## V5HHG8, 40S ribosomal protein S30 in Ixodes ricinus

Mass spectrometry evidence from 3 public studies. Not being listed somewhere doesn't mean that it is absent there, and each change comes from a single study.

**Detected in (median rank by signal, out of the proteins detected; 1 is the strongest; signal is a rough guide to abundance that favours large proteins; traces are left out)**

• midgut [no. 160 of 820 (3 studies, 150 to 300)]

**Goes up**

• two days of feeding vs unfed [midgut of Ixodes ricinus nymphs]: 2.7x (n=3)
• 1 day of feeding vs unfed [midgut of adult female Ixodes ricinus ticks]: 2.3x (n=3)
• 3 days of feeding vs unfed [midgut of adult female Ixodes ricinus ticks]: 2.8x (n=3)
• 4 days after detachment vs unfed [midgut of adult female Ixodes ricinus ticks]: 4.3x (n=3)
• 6 days after detachment vs unfed [midgut of adult female Ixodes ricinus ticks]: 11x (n=3)